**NCU05959 – Vesicle transport V-SNARE protein VTI1 in Neurospora crassa**

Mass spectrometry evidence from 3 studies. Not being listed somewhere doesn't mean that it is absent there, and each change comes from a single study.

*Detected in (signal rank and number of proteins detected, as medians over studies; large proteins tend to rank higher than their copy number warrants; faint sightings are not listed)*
  mycelium: #1400 of 3600 (1 study)
  conidia: #1400 of 3600 (1 study)
  cultured cells: #1500 of 3200 (2 studies, 1300 to 1600)